## Proteins of soleus muscle from 10-month-old control mice (Tmem65 floxed, no Cre) (1 to 410 of 4515)

This is whole soleus, a slow-twitch oxidative hindlimb muscle, from adult mice serving as littermate controls for a muscle-specific Tmem65 knockout. TMEM65 is a mitochondrial protein that mediates sodium-dependent calcium export from the mitochondrial matrix. These controls carry the floxed gene without Cre recombinase and so keep normal TMEM65. Proteins were measured by TMT isobaric labelling.

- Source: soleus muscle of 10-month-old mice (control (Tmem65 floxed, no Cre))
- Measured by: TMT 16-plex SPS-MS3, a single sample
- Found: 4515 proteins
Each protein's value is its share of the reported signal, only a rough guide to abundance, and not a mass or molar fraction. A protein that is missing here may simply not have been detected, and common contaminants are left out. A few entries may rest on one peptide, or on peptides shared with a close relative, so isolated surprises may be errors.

1. Ttn, Titin	140000 ppm
2. Plec, Plectin	13000 ppm
3. Myh7, Myosin-7	13000 ppm
4. Actn2, Alpha-actinin-2	10000 ppm
5. Obscn, Obscurin	9500 ppm
6. Ckm, Creatine kinase M-type	8300 ppm
7. Flnc, Filamin-C	8000 ppm
8. Myom1, Myomesin-1	7300 ppm
9. Myl11, Myosin regulatory light chain 11	6900 ppm
10. Ca3, Carbonic anhydrase 3	6200 ppm
11. Atp5f1a, ATP synthase F(1) complex subunit alpha, mitochondrial	5500 ppm
12. Mb, Myoglobin	5000 ppm
13. Myh1, Myosin-1	5000 ppm
14. Des, Desmin	4800 ppm
15. Myl2, Myosin regulatory light chain 2, ventricular/cardiac muscle isoform	4600 ppm
16. Naca, Nascent polypeptide-associated complex subunit alpha, muscle-specific form	4400 ppm
17. Aco2, Aconitate hydratase, mitochondrial	4100 ppm
18. Atp5f1b, ATP synthase F(1) complex catalytic subunit beta, mitochondrial	4100 ppm
19. Pygm, Glycogen phosphorylase, muscle form	4000 ppm
20. Fabp3, Fatty acid-binding protein, heart	3900 ppm
21. Fbn1, Fibrillin-1	3900 ppm
22. Tnni2, Troponin I, fast skeletal muscle	3700 ppm
23. Ryr1, Ryanodine receptor 1	3700 ppm
24. Myl3, Myosin light chain 3	3500 ppm
25. Hadha, Trifunctional enzyme subunit alpha, mitochondrial	3500 ppm
26. Col12a1, Collagen alpha-1(XII) chain	3500 ppm
27. Atp2a1, Sarcoplasmic/endoplasmic reticulum calcium ATPase 1	3400 ppm
28. Aldoa, Fructose-bisphosphate aldolase A	3400 ppm
29. Hadhb, Trifunctional enzyme subunit beta, mitochondrial	3400 ppm
30. Idh2, Isocitrate dehydrogenase [NADP], mitochondrial	3300 ppm
31. Tpm1, Tropomyosin alpha-1 chain	3300 ppm
32. Eno3, Beta-enolase	3300 ppm
33. Mdh2, Malate dehydrogenase, mitochondrial	3200 ppm
34. Fhl1, Four and a half LIM domains protein 1	3200 ppm
35. Tpm3, Tropomyosin alpha-3 chain	3100 ppm
36. Dmd, Dystrophin	3000 ppm
37. Pkm, Pyruvate kinase PKM	2900 ppm
38. Ndufs1, NADH-ubiquinone oxidoreductase 75 kDa subunit, mitochondrial	2900 ppm
39. Ckmt2, Creatine kinase S-type, mitochondrial	2900 ppm
40. Myom3, Myomesin-3	2900 ppm
41. Cryab, Alpha-crystallin B chain	2900 ppm
42. Mdh1, Malate dehydrogenase, cytoplasmic	2900 ppm
43. Tnnt3, Troponin T, fast skeletal muscle	2800 ppm
44. Hspa8, Heat shock cognate 71 kDa protein	2800 ppm
45. Immt, MICOS complex subunit Mic60	2800 ppm
46. Lama2, Laminin subunit alpha-2	2700 ppm
47. Gapdh, Glyceraldehyde-3-phosphate dehydrogenase	2600 ppm
48. Got2, Aspartate aminotransferase, mitochondrial	2600 ppm
49. Ldb3, LIM domain-binding protein 3	2600 ppm
50. Atp2a2, Sarcoplasmic/endoplasmic reticulum calcium ATPase 2	2600 ppm
51. Myot, Myotilin	2600 ppm
52. Atp5pb, ATP synthase peripheral stalk subunit b, mitochondrial	2600 ppm
53. Atp5f1c, ATP synthase F(1) complex subunit gamma, mitochondrial	2500 ppm
54. Acadvl, Very long-chain specific acyl-CoA dehydrogenase, mitochondrial	2500 ppm
55. Tnni1, Troponin I, slow skeletal muscle	2500 ppm
56. Myoz2, Myozenin-2	2400 ppm
57. Tpi1, Triosephosphate isomerase	2400 ppm
58. Acadl, Long-chain specific acyl-CoA dehydrogenase, mitochondrial	2300 ppm
59. Vcl, Vinculin	2300 ppm
60. Acat1, Acetyl-CoA acetyltransferase, mitochondrial	2200 ppm
61. Hspd1, 60 kDa heat shock protein, mitochondrial	2200 ppm
62. Sdha, Succinate dehydrogenase [ubiquinone] flavoprotein subunit, mitochondrial	2200 ppm
63. Etfdh, Electron transfer flavoprotein-ubiquinone oxidoreductase, mitochondrial	2200 ppm
64. Acaa2, 3-ketoacyl-CoA thiolase, mitochondrial	2100 ppm
65. Hspa9, Stress-70 protein, mitochondrial	2100 ppm
66. Idh3a, Isocitrate dehydrogenase [NAD] subunit alpha, mitochondrial	2100 ppm
67. Plin4, Perilipin-4	2100 ppm
68. Cs, Citrate synthase, mitochondrial	2100 ppm
69. Lmna, Prelamin-A/C	2100 ppm
70. Sucla2, Succinate--CoA ligase [ADP-forming] subunit beta, mitochondrial	2000 ppm
71. Got1, Aspartate aminotransferase, cytoplasmic	2000 ppm
72. Anxa6, Annexin A6	2000 ppm
73. Nrap, Nebulin-related-anchoring protein	2000 ppm
74. Myl1, Myosin light chain 1/3, skeletal muscle isoform	2000 ppm
75. Ldhb, L-lactate dehydrogenase B chain	2000 ppm
76. Ogdh, 2-oxoglutarate dehydrogenase complex component E1	2000 ppm
77. Pfkm, ATP-dependent 6-phosphofructokinase, muscle type	1900 ppm
78. Ugp2, UTP--glucose-1-phosphate uridylyltransferase	1900 ppm
79. Myl6b, Myosin light chain 6B	1900 ppm
80. Eno1, Alpha-enolase	1900 ppm
81. Acta1, Actin, alpha skeletal muscle	1900 ppm
82. Park7, Parkinson disease protein 7 homolog	1900 ppm
83. Cmya5, Cardiomyopathy-associated protein 5	1900 ppm
84. Lamc1, Laminin subunit gamma-1	1800 ppm
85. Cox4i1, Cytochrome c oxidase subunit 4 isoform 1, mitochondrial	1800 ppm
86. Uqcrc2, Cytochrome b-c1 complex subunit 2, mitochondrial	1800 ppm
87. Dld, Dihydrolipoyl dehydrogenase, mitochondrial	1800 ppm
88. Acsl1, Long-chain-fatty-acid--CoA ligase 1	1800 ppm
89. Klhl41, Kelch-like protein 41	1800 ppm
90. Eef2, Elongation factor 2	1800 ppm
91. Hba, Hemoglobin subunit alpha	1800 ppm
92. Pgam2, Phosphoglycerate mutase 2	1800 ppm
93. Dync1h1, Cytoplasmic dynein 1 heavy chain 1	1700 ppm
94. Etfa, Electron transfer flavoprotein subunit alpha, mitochondrial	1700 ppm
95. Hpx, Hemopexin	1700 ppm
96. Pdha1, Pyruvate dehydrogenase E1 component subunit alpha, somatic form, mitochondrial	1700 ppm
97. Pgm1, Phosphoglucomutase-1	1700 ppm
98. Ndufv1, NADH dehydrogenase [ubiquinone] flavoprotein 1, mitochondrial	1700 ppm
99. Tnnt1, Troponin T, slow skeletal muscle	1700 ppm
100. Myh4, Myosin-4	1600 ppm
101. Srl, Sarcalumenin	1600 ppm
102. Sdhb, Succinate dehydrogenase [ubiquinone] iron-sulfur subunit, mitochondrial	1600 ppm
103. Tpm2, Tropomyosin beta chain	1600 ppm
104. P4hb, Protein disulfide-isomerase	1600 ppm
105. Gatd3, Glutamine amidotransferase-like class 1 domain-containing protein 3, mitochondrial	1600 ppm
106. Lamb2, Laminin subunit beta-2	1600 ppm
107. Bag3, BAG family molecular chaperone regulator 3	1600 ppm
108. Eci1, Enoyl-CoA delta isomerase 1, mitochondrial	1600 ppm
109. Ankrd2, Ankyrin repeat domain-containing protein 2	1600 ppm
110. Fh, Fumarate hydratase, mitochondrial	1600 ppm
111. Trim72, Tripartite motif-containing protein 72	1600 ppm
112. Akr1b1, Aldo-keto reductase family 1 member B1	1600 ppm
113. Ak1, Adenylate kinase isoenzyme 1	1600 ppm
114. Smyd1, Histone-lysine N-methyltransferase Smyd1	1600 ppm
115. Map4, Microtubule-associated protein 4	1500 ppm
116. Slc25a3, Solute carrier family 25 member 3	1500 ppm
117. Etfb, Electron transfer flavoprotein subunit beta	1500 ppm
118. Ndufa9, NADH dehydrogenase [ubiquinone] 1 alpha subcomplex subunit 9, mitochondrial	1500 ppm
119. Ndufa2, NADH dehydrogenase [ubiquinone] 1 alpha subcomplex subunit 2	1500 ppm
120. Pgk1, Phosphoglycerate kinase 1	1500 ppm
121. Suclg1, Succinate--CoA ligase [ADP/GDP-forming] subunit alpha, mitochondrial	1500 ppm
122. Xirp1, Xin actin-binding repeat-containing protein 1	1500 ppm
123. Vcp, Transitional endoplasmic reticulum ATPase	1500 ppm
124. Ighm, Immunoglobulin heavy constant mu	1500 ppm
125. Hspg2, Basement membrane-specific heparan sulfate proteoglycan core protein	1500 ppm
126. Hk2, Hexokinase-2	1500 ppm
127. Trdn, Triadin	1500 ppm
128. Cat, Catalase	1500 ppm
129. Acadm, Medium-chain specific acyl-CoA dehydrogenase, mitochondrial	1500 ppm
130. Crat, Carnitine O-acetyltransferase	1500 ppm
131. Hspe1, 10 kDa heat shock protein, mitochondrial	1500 ppm
132. Pzp, Pregnancy zone protein	1400 ppm
133. Ablim1, Actin-binding LIM protein 1	1400 ppm
134. Col6a2, Collagen alpha-2(VI) chain	1400 ppm
135. Atp5pd, ATP synthase peripheral stalk subunit d, mitochondrial	1400 ppm
136. Eef1a2, Elongation factor 1-alpha 2	1400 ppm
137. Ivd, Isovaleryl-CoA dehydrogenase, mitochondrial	1400 ppm
138. Sptan1, Spectrin alpha chain, non-erythrocytic 1	1400 ppm
139. Synpo2, Synaptopodin-2	1400 ppm
140. Gsto1, Glutathione S-transferase omega-1	1400 ppm
141. Tufm, Elongation factor Tu, mitochondrial	1400 ppm
142. Dlat, Dihydrolipoyllysine-residue acetyltransferase component of pyruvate dehydrogenase complex, mitochondrial	1400 ppm
143. Npepps, Puromycin-sensitive aminopeptidase	1300 ppm
144. Col1a1, Collagen alpha-1(I) chain	1300 ppm
145. Ech1, Delta(3,5)-Delta(2,4)-dienoyl-CoA isomerase, mitochondrial	1300 ppm
146. Actn3, Alpha-actinin-3	1300 ppm
147. Aldh6a1, Methylmalonate-semialdehyde/malonate-semialdehyde dehydrogenase [acylating], mitochondrial	1300 ppm
148. Coq8a, Atypical kinase COQ8A, mitochondrial	1300 ppm
149. Slc25a4, ADP/ATP translocase 1	1300 ppm
150. Sod1, Superoxide dismutase [Cu-Zn]	1300 ppm
151. Kng1, Kininogen-1	1300 ppm
152. Nipsnap2, Protein NipSnap homolog 2	1300 ppm
153. Vdac1, Non-selective voltage-gated ion channel VDAC1	1200 ppm
154. Myh8, Myosin-8	1200 ppm
155. Cox6b1, Cytochrome c oxidase subunit 6B1	1200 ppm
156. Ndufa4, Cytochrome c oxidase subunit NDUFA4	1200 ppm
157. Ywhae, 14-3-3 protein epsilon	1200 ppm
158. Sptbn1, Spectrin beta chain, non-erythrocytic 1	1200 ppm
159. Sptb, Spectrin beta chain, erythrocytic	1200 ppm
160. Myh9, Myosin-9	1200 ppm
161. Lmcd1, LIM and cysteine-rich domains protein 1	1200 ppm
162. Cpt2, Carnitine O-palmitoyltransferase 2, mitochondrial	1200 ppm
163. Col6a1, Collagen alpha-1(VI) chain	1200 ppm
164. Oxct1, Succinyl-CoA:3-ketoacid coenzyme A transferase 1, mitochondrial	1200 ppm
165. Dcn, Decorin	1200 ppm
166. Lamb1, Laminin subunit beta-1	1200 ppm
167. Cpt1b, Carnitine O-palmitoyltransferase 1, muscle isoform	1200 ppm
168. Ppp1r12b, Protein phosphatase 1 regulatory subunit 12B	1200 ppm
169. Uqcrfs1, Cytochrome b-c1 complex subunit Rieske, mitochondrial	1100 ppm
170. Apoa1, Apolipoprotein A-I	1100 ppm
171. Wdr1, WD repeat-containing protein 1	1100 ppm
172. Chchd3, MICOS complex subunit Mic19	1100 ppm
173. Stip1, Stress-induced-phosphoprotein 1	1100 ppm
174. Hspa4, Heat shock 70 kDa protein 4	1100 ppm
175. Uqcrc1, Cytochrome b-c1 complex subunit 1, mitochondrial	1100 ppm
176. Myoz1, Myozenin-1	1100 ppm
177. Synpo2l, Synaptopodin 2-like protein	1100 ppm
178. Speg, Striated muscle-specific serine/threonine-protein kinase	1100 ppm
179. Atp5po, ATP synthase peripheral stalk subunit OSCP, mitochondrial	1100 ppm
180. Ncl, Nucleolin	1100 ppm
181. Sod2, Superoxide dismutase [Mn], mitochondrial	1100 ppm
182. Acyp2, Acylphosphatase-2	1000 ppm
183. Fabp4, Fatty acid-binding protein, adipocyte	1000 ppm
184. Ndufs3, NADH dehydrogenase [ubiquinone] iron-sulfur protein 3, mitochondrial	1000 ppm
185. Clip1, CAP-Gly domain-containing linker protein 1	1000 ppm
186. Myh11, Myosin-11	1000 ppm
187. Ldha, L-lactate dehydrogenase A chain	1000 ppm
188. Hsp90ab1, Heat shock protein HSP 90-beta	1000 ppm
189. Hspa5, Endoplasmic reticulum chaperone BiP	1000 ppm
190. Atp1a2, Sodium/potassium-transporting ATPase subunit alpha-2	990 ppm
191. Slc25a12, Electrogenic aspartate/glutamate antiporter SLC25A12, mitochondrial	990 ppm
192. Pdhb, Pyruvate dehydrogenase E1 component subunit beta, mitochondrial	990 ppm
193. Lrpprc, Leucine-rich PPR motif-containing protein, mitochondrial	990 ppm
194. Tppp3, Tubulin polymerization-promoting protein family member 3	980 ppm
195. Hspb6, Heat shock protein beta-6	980 ppm
196. Ndufa7, NADH dehydrogenase [ubiquinone] 1 alpha subcomplex subunit 7	980 ppm
197. Echs1, Enoyl-CoA hydratase, mitochondrial	980 ppm
198. Hspb1, Heat shock protein beta-1	970 ppm
199. Vdac3, Non-selective voltage-gated ion channel VDAC3	970 ppm
200. Cltc, Clathrin heavy chain 1	950 ppm
201. Ndufs4, NADH dehydrogenase [ubiquinone] iron-sulfur protein 4, mitochondrial	940 ppm
202. Synm, Synemin	930 ppm
203. Pdhx, Pyruvate dehydrogenase protein X component, mitochondrial	930 ppm
204. Gstm1, Glutathione S-transferase Mu 1	920 ppm
205. Prelp, Prolargin	920 ppm
206. Csrp3, Cysteine and glycine-rich protein 3	910 ppm
207. Bin1, Myc box-dependent-interacting protein 1	910 ppm
208. Gpi, Glucose-6-phosphate isomerase	900 ppm
209. Hadh, Hydroxyacyl-coenzyme A dehydrogenase, mitochondrial	900 ppm
210. Pdlim5, PDZ and LIM domain protein 5	890 ppm
211. Cavin1, Caveolae-associated protein 1	890 ppm
212. Ndufa8, NADH dehydrogenase [ubiquinone] 1 alpha subcomplex subunit 8	880 ppm
213. Hp, Haptoglobin	870 ppm
214. Decr1, 2,4-dienoyl-CoA reductase [(3E)-enoyl-CoA-producing], mitochondrial	870 ppm
215. Anxa5, Annexin A5	870 ppm
216. Pdlim3, PDZ and LIM domain protein 3	860 ppm
217. Col1a2, Collagen alpha-2(I) chain	860 ppm
218. Aldh4a1, Delta-1-pyrroline-5-carboxylate dehydrogenase, mitochondrial	860 ppm
219. Nt5c3a, Cytosolic 5'-nucleotidase 3A	850 ppm
220. Phb2, Prohibitin-2	850 ppm
221. Apool, MICOS complex subunit Mic27	840 ppm
222. Idh3g, Isocitrate dehydrogenase [NAD] subunit gamma 1, mitochondrial	840 ppm
223. Bgn, Biglycan	840 ppm
224. Aifm1, Apoptosis-inducing factor 1, mitochondrial	840 ppm
225. Prdx1, Peroxiredoxin-1	840 ppm
226. Anxa2, Annexin A2	830 ppm
227. Rdx, Radixin	830 ppm
228. Vwa8, von Willebrand factor A domain-containing protein 8	830 ppm
229. Ywhag, 14-3-3 protein gamma	830 ppm
230. Bdh1, D-beta-hydroxybutyrate dehydrogenase, mitochondrial	820 ppm
231. Dlst, Dihydrolipoyllysine-residue succinyltransferase component of 2-oxoglutarate dehydrogenase complex, mitochondrial	820 ppm
232. Cfl2, Cofilin-2	810 ppm
233. Mypn, Myopalladin	810 ppm
234. Pdlim1, PDZ and LIM domain protein 1	810 ppm
235. Nme2, Nucleoside diphosphate kinase B	800 ppm
236. Eprs1, Bifunctional glutamate/proline--tRNA ligase	800 ppm
237. Eef1g, Elongation factor 1-gamma	800 ppm
238. Ndufa10, NADH dehydrogenase [ubiquinone] 1 alpha subcomplex subunit 10, mitochondrial	790 ppm
239. Tln1, Talin-1	790 ppm
240. Acads, Short-chain specific acyl-CoA dehydrogenase, mitochondrial	790 ppm
241. Lgals1, Galectin-1	790 ppm
242. Eif3a, Eukaryotic translation initiation factor 3 subunit A	780 ppm
243. Nid1, Nidogen-1	770 ppm
244. Ndufs2, NADH dehydrogenase [ubiquinone] iron-sulfur protein 2, mitochondrial	770 ppm
245. Calr, Calreticulin	760 ppm
246. Gc, Vitamin D-binding protein	760 ppm
247. Prdx5, Peroxiredoxin-5, mitochondrial	750 ppm
248. Casq2, Calsequestrin-2	750 ppm
249. Igkc, Immunoglobulin kappa constant	750 ppm
250. St13, Hsc70-interacting protein	730 ppm
251. Ndufa5, NADH dehydrogenase [ubiquinone] 1 alpha subcomplex subunit 5	730 ppm
252. Pcca, Propionyl-CoA carboxylase alpha chain, mitochondrial	730 ppm
253. Dhrs4, Dehydrogenase/reductase SDR family member 4	730 ppm
254. Gdi2, Rab GDP dissociation inhibitor beta	730 ppm
255. Thbs4, Thrombospondin-4	720 ppm
256. Hsp90b1, Endoplasmin	710 ppm
257. Ndufa6, NADH dehydrogenase [ubiquinone] 1 alpha subcomplex subunit 6	710 ppm
258. Flna, Filamin-A	710 ppm
259. Cox6c, Cytochrome c oxidase subunit 6C	710 ppm
260. Coq9, Ubiquinone biosynthesis protein COQ9, mitochondrial	710 ppm
261. Nqo1, NAD(P)H dehydrogenase [quinone] 1	710 ppm
262. Atp1b1, Sodium/potassium-transporting ATPase subunit beta-1	700 ppm
263. Msn, Moesin	690 ppm
264. Myh10, Myosin-10	690 ppm
265. Uqcrb, Cytochrome b-c1 complex subunit 7	690 ppm
266. Ndufs6, NADH dehydrogenase [ubiquinone] iron-sulfur protein 6, mitochondrial	680 ppm
267. Gyg1, Glycogenin-1	680 ppm
268. Ogn, Mimecan	680 ppm
269. Uba1, Ubiquitin-like modifier-activating enzyme 1	680 ppm
270. Ndufs7, NADH dehydrogenase [ubiquinone] iron-sulfur protein 7, mitochondrial	680 ppm
271. Fga, Fibrinogen alpha chain	680 ppm
272. Vim, Vimentin	670 ppm
273. Macrod1, ADP-ribose glycohydrolase MACROD1	670 ppm
274. Atp5f1d, ATP synthase F(1) complex subunit delta, mitochondrial	670 ppm
275. Dnm1l, Dynamin-1-like protein	660 ppm
276. C3, Complement C3	660 ppm
277. Ahsg, Alpha-2-HS-glycoprotein	650 ppm
278. Ndrg2, Protein NDRG2	650 ppm
279. Adss1, Adenylosuccinate synthetase isozyme 1	650 ppm
280. Phb1, Prohibitin 1	650 ppm
281. Acot13, Acyl-coenzyme A thioesterase 13	650 ppm
282. Tgm2, Protein-glutamine gamma-glutamyltransferase 2	640 ppm
283. Hnrnpu, Heterogeneous nuclear ribonucleoprotein U	640 ppm
284. Cisd1, CDGSH iron-sulfur domain-containing protein 1	640 ppm
285. Cacna2d1, Voltage-dependent calcium channel subunit alpha-2/delta-1	640 ppm
286. Mvp, Major vault protein	640 ppm
287. Vdac2, Non-selective voltage-gated ion channel VDAC2	640 ppm
288. Slc25a20, Mitochondrial carnitine/acylcarnitine carrier protein	640 ppm
289. Ndufb11, NADH dehydrogenase [ubiquinone] 1 beta subcomplex subunit 11, mitochondrial	630 ppm
290. Rps3a, Small ribosomal subunit protein eS1	630 ppm
291. Jph2, Junctophilin-2	630 ppm
292. Capzb, F-actin-capping protein subunit beta	630 ppm
293. Smtnl1, Smoothelin-like protein 1	630 ppm
294. Glud1, Glutamate dehydrogenase 1, mitochondrial	630 ppm
295. Ndufv2, NADH dehydrogenase [ubiquinone] flavoprotein 2, mitochondrial	630 ppm
296. Unc45b, Protein unc-45 homolog B	620 ppm
297. Mybpc2, Myosin-binding protein C, fast-type	620 ppm
298. H4c1, Histone H4	620 ppm
299. Cct8, T-complex protein 1 subunit theta	620 ppm
300. Padi2, Protein-arginine deiminase type-2	610 ppm
301. Npm1, Nucleophosmin	610 ppm
302. Synpo, Synaptopodin	610 ppm
303. Stac3, SH3 and cysteine-rich domain-containing protein 3	610 ppm
304. Rpl6, Large ribosomal subunit protein eL6	610 ppm
305. Cox5b, Cytochrome c oxidase subunit 5B, mitochondrial	610 ppm
306. Fmod, Fibromodulin	600 ppm
307. Cavin2, Caveolae-associated protein 2	600 ppm
308. Fn1, Fibronectin	600 ppm
309. Slmap, Sarcolemmal membrane-associated protein	600 ppm
310. Atp1a1, Sodium/potassium-transporting ATPase subunit alpha-1	590 ppm
311. Aspn, Asporin	590 ppm
312. Dnajb4, DnaJ homolog subfamily B member 4	590 ppm
313. Cd36, Platelet glycoprotein 4	590 ppm
314. Lmnb1, Lamin-B1	590 ppm
315. Hmgb1, High mobility group protein B1	590 ppm
316. Vapb, Vesicle-associated membrane protein-associated protein B	590 ppm
317. Ephx2, Bifunctional epoxide hydrolase 2	580 ppm
318. Slc25a11, Mitochondrial 2-oxoglutarate/malate carrier protein	580 ppm
319. Ndufs8, NADH dehydrogenase [ubiquinone] iron-sulfur protein 8, mitochondrial	580 ppm
320. Ampd1, AMP deaminase 1	580 ppm
321. Ppia, Peptidyl-prolyl cis-trans isomerase A	570 ppm
322. Hspb7, Heat shock protein beta-7	570 ppm
323. Ttr, Transthyretin	570 ppm
324. Taldo1, Transaldolase	570 ppm
325. Ctsd, Cathepsin D	570 ppm
326. Phpt1, 14 kDa phosphohistidine phosphatase	560 ppm
327. Psma1, Proteasome subunit alpha type-1	560 ppm
328. Mthfd1, C-1-tetrahydrofolate synthase, cytoplasmic	560 ppm
329. Klhl40, Kelch-like protein 40	560 ppm
330. Serbp1, SERPINE1 mRNA-binding protein 1	560 ppm
331. Gys1, Glycogen [starch] synthase, muscle	550 ppm
332. Ndufb10, NADH dehydrogenase [ubiquinone] 1 beta subcomplex subunit 10	550 ppm
333. Rtn4, Reticulon-4	550 ppm
334. Pgm5, Phosphoglucomutase-like protein 5	550 ppm
335. Psmc2, 26S proteasome regulatory subunit 7	550 ppm
336. Rrbp1, Ribosome-binding protein 1	550 ppm
337. Gbe1, 1,4-alpha-glucan-branching enzyme	550 ppm
338. Zfyve19, Abscission/NoCut checkpoint regulator	550 ppm
339. Psmd1, 26S proteasome non-ATPase regulatory subunit 1	550 ppm
340. Acox1, Peroxisomal acyl-coenzyme A oxidase 1	550 ppm
341. Ca2, Carbonic anhydrase 2	540 ppm
342. Ndufa12, NADH dehydrogenase [ubiquinone] 1 alpha subcomplex subunit 12	540 ppm
343. Canx, Calnexin	540 ppm
344. Scp2, Sterol carrier protein 2	540 ppm
345. Ddb1, DNA damage-binding protein 1	540 ppm
346. Prdx6, Peroxiredoxin-6	530 ppm
347. Tuba4a, Tubulin alpha-4A chain	530 ppm
348. Pdia3, Protein disulfide-isomerase A3	530 ppm
349. Tln2, Talin-2	530 ppm
350. Aars1, Alanine--tRNA ligase, cytoplasmic	520 ppm
351. Ndufb9, NADH dehydrogenase [ubiquinone] 1 beta subcomplex subunit 9	520 ppm
352. Cox7c, Cytochrome c oxidase subunit 7C, mitochondrial	520 ppm
353. Dnaja4, DnaJ homolog subfamily A member 4	520 ppm
354. Ola1, Obg-like ATPase 1	520 ppm
355. Psmd13, 26S proteasome non-ATPase regulatory subunit 13	520 ppm
356. Cdh13, Cadherin-13	520 ppm
357. Aldh2, Aldehyde dehydrogenase, mitochondrial	520 ppm
358. Ehd2, EH domain-containing protein 2	520 ppm
359. Gpd1, Glycerol-3-phosphate dehydrogenase [NAD(+)], cytoplasmic	520 ppm
360. Casq1, Calsequestrin-1	510 ppm
361. Rpl7, Large ribosomal subunit protein uL30	510 ppm
362. Uso1, General vesicular transport factor p115	510 ppm
363. H1-4, Histone H1.4	510 ppm
364. Clybl, Citramalyl-CoA lyase, mitochondrial	510 ppm
365. Ndufc2, NADH dehydrogenase [ubiquinone] 1 subunit C2	510 ppm
366. Cacna1s, Voltage-dependent L-type calcium channel subunit alpha-1S	510 ppm
367. Samm50, Sorting and assembly machinery component 50 homolog	500 ppm
368. Xirp2, Xin actin-binding repeat-containing protein 2	500 ppm
369. Nsfl1c, NSFL1 cofactor p47	500 ppm
370. Uqcrq, Cytochrome b-c1 complex subunit 8	500 ppm
371. Tcap, Telethonin	500 ppm
372. Myl6, Myosin light polypeptide 6	500 ppm
373. Rps11, Small ribosomal subunit protein uS17	500 ppm
374. Hnrnpk, Heterogeneous nuclear ribonucleoprotein K	500 ppm
375. Idh1, Isocitrate dehydrogenase [NADP] cytoplasmic	490 ppm
376. Fhl3, Four and a half LIM domains protein 3	490 ppm
377. Svil, Supervillin	490 ppm
378. Dars1, Aspartate--tRNA ligase, cytoplasmic	490 ppm
379. Atp5me, ATP synthase F(0) complex subunit e, mitochondrial	490 ppm
380. Pacsin3, Protein kinase C and casein kinase II substrate protein 3	490 ppm
381. Tagln, Transgelin	490 ppm
382. Cand2, Cullin-associated NEDD8-dissociated protein 2	490 ppm
383. Lonp1, Lon protease homolog, mitochondrial	490 ppm
384. Snta1, Alpha-1-syntrophin	480 ppm
385. Afg3l2, Mitochondrial inner membrane m-AAA protease component AFG3L2	480 ppm
386. Ppp2r1a, Serine/threonine-protein phosphatase 2A 65 kDa regulatory subunit A alpha isoform	480 ppm
387. Rps3, Small ribosomal subunit protein uS3	480 ppm
388. Cfl1, Cofilin-1	480 ppm
389. Rpl18a, Large ribosomal subunit protein eL20	480 ppm
390. Anxa11, Annexin A11	470 ppm
391. Fgb, Fibrinogen beta chain	470 ppm
392. Tfam, Transcription factor A, mitochondrial	460 ppm
393. Pbxip1, Pre-B-cell leukemia transcription factor-interacting protein 1	460 ppm
394. Vapa, Vesicle-associated membrane protein-associated protein A	460 ppm
395. Eef1b, Elongation factor 1-beta	460 ppm
396. Dnaja2, DnaJ homolog subfamily A member 2	460 ppm
397. Jph1, Junctophilin-1	460 ppm
398. Atp5f1e, ATP synthase F(1) complex subunit epsilon, mitochondrial	460 ppm
399. Pitrm1, Presequence protease, mitochondrial	460 ppm
400. Bpgm, Bisphosphoglycerate mutase	460 ppm
401. Ube2n, Ubiquitin-conjugating enzyme E2 N	450 ppm
402. H1-2, Histone H1.2	450 ppm
403. Nexn, Nexilin	450 ppm
404. Pdcd5, Programmed cell death protein 5	450 ppm
405. Hhatl, Protein-cysteine N-palmitoyltransferase HHAT-like protein	450 ppm
406. Glo1, Lactoylglutathione lyase	450 ppm
407. Rpl4, Large ribosomal subunit protein uL4	450 ppm
408. Ndufb4, NADH dehydrogenase [ubiquinone] 1 beta subcomplex subunit 4	450 ppm
409. Ipo5, Importin-5	450 ppm
410. Rpl7a, Large ribosomal subunit protein eL8	450 ppm

The list is dominated by sarcomere and contractile proteins (titin, Myosin-7, alpha-actinin-2, myomesin-1) along with creatine kinase M-type, carbonic anhydrase 3, myoglobin, heart-type fatty acid-binding protein and mitochondrial creatine kinase, fitting an oxidative muscle that burns fatty acids.